accD, Acetyl-coenzyme A carboxylase carboxyl transferase subunit beta, Escherichia coli

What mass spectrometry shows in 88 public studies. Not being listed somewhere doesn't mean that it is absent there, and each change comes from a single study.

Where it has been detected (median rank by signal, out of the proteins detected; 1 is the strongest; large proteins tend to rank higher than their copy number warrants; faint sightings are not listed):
cultured cells (Escherichia coli with Escherichia virus T7) — rank 170 of 2700 (1 study)
cultured cells (Escherichia coli with Piromyces finnis) — rank 200 of 1600 (1 study)
bdelloplasts (Escherichia coli with Bdellovibrio bacteriovorus) — rank 160 of 670 (1 study)
cultured cells (Escherichia coli with Escherichia phage hildybeyeler) — rank 310 of 2400 (1 study)
cultured cells — rank 280 of 1600 (70 studies, middle half 220 to 350)
biofilm — rank 390 of 2100 (2 studies)
cultured cells (Escherichia coli with Eggerthella lenta) — rank 360 of 1300 (1 study)
adhered cells — rank 370 of 950 (1 study)
biofilm (Proteus mirabilis with Escherichia coli) — rank 1200 of 5300 (1 study)
biofilm (Proteus mirabilis with Escherichia coli with Enterococcus faecalis) — rank 1300 of 5700 (1 study)
SNU-C5 cells (Homo sapiens with Escherichia coli) — rank 5200 of 9100 (1 study)

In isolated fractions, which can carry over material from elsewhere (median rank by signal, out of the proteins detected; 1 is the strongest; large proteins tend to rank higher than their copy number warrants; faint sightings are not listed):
cultured cells, Tris/Triton X-100-soluble fraction — rank 49 of 820 (1 study)
cultured cells, membrane vesicles, gradient fraction 2 — rank 54 of 760 (1 study)
cultured cells, membrane vesicles, gradient fraction 3 — rank 200 of 1600 (1 study)
cultured cells, Tris/SDS-soluble fraction — rank 130 of 650 (1 study)
cultured cells, insoluble fraction — rank 230 of 1900 (3 studies, 210 to 280)
cultured cells, soluble high molecular weight fraction — rank 240 of 1800 (1 study)
cultured cells, membrane vesicles, gradient fraction 11 — rank 290 of 1900 (1 study)
cultured cells, extracellular vesicles — rank 160 of 580 (1 study)
cultured cells, ribosomes — rank 180 of 660 (1 study)
cultured cells, OOPS interphase — rank 230 of 1100 (1 study)
cultured cells, membranes — rank 280 of 1600 (2 studies, 250 to 320)
cultured cells, membrane vesicles — rank 300 of 1500 (1 study)
cultured cells, membrane vesicles, gradient fraction 8 — rank 350 of 2000 (1 study)
cultured cells, membrane vesicles, gradient fraction 4 — rank 360 of 2000 (1 study)
cultured cells, membrane vesicles, gradient fraction 7 — rank 360 of 2000 (1 study)
cultured cells, soluble fraction — rank 380 of 2100 (1 study)
cultured cells, Tris-soluble fraction — rank 240 of 830 (1 study)
cultured cells, membrane vesicles, gradient fraction 6 — rank 380 of 2000 (1 study)
cultured cells, membrane vesicles, gradient fraction 5 — rank 390 of 2000 (1 study)
cultured cells, inclusion bodies — rank 320 of 1100 (1 study)

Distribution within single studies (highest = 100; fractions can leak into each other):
fractions of cultured cells: membrane vesicles, gradient fraction 2 100, membrane vesicles, gradient fraction 3 47, membrane vesicles, gradient fraction 4 33, membrane vesicles, gradient fraction 11 31, down to membrane vesicles, gradient fraction 6 26
fractions of cultured cells: Tris/Triton X-100-soluble fraction 100, Tris/SDS-soluble fraction 32, Tris-soluble fraction 9

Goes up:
periplasmic hGH production (PhoA signal peptide) vs empty vector — Escherichia coli W3110 Δrha cells carrying a rhamnose-inducible expression vector, grown in LB — 1.7-fold (n=3)
90 min outgrowth vs stationary phase (0 min) — Escherichia coli K-12 cells growing in LB — 2.8-fold (n=2)
evolved K4Me1 vs K4e parental strain — engineered formatotrophic Escherichia coli K4 strains — 1.6-fold (n=3)
evolved K4Me2 vs K4e parental strain — engineered formatotrophic Escherichia coli K4 strains — 1.5-fold (n=3)
EPEC-0 infection (2 h) vs uninfected — human SNU-C5 colorectal cancer cells — 14-fold (n=2)
EPEC-1 infection (2 h) vs uninfected — human SNU-C5 colorectal cancer cells — 71-fold (n=2)
EPEC-2 infection (2 h) vs uninfected — human SNU-C5 colorectal cancer cells — 61-fold (n=2)
EPEC-1 TirAA infection (2 h) vs uninfected — human SNU-C5 colorectal cancer cells — 86-fold (n=2)

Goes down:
strain LY177 vs strain BW25113, both in glucose — Escherichia coli cells grown in M9 minimal medium — 1.7-fold (n=3)

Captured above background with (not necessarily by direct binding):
phosphohistidine analog probe pull-down vs methyl control probe pull-down — photoaffinity probe streptavidin pull-downs from Escherichia coli K-12 lysate — 2.9-fold (n=3)

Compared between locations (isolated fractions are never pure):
Tris/Triton X-100-soluble fraction vs Tris-soluble fraction — Escherichia coli K-12 MG1655 cells grown in LB to early stationary phase — 16-fold higher (n=3)
Tris/SDS-soluble fraction vs Tris-soluble fraction — Escherichia coli K-12 MG1655 cells grown in LB to early stationary phase — 3.3-fold higher (n=3)
outer membrane vesicles vs parent whole bacteria — Escherichia coli cultured cells — 78-fold higher (n=3)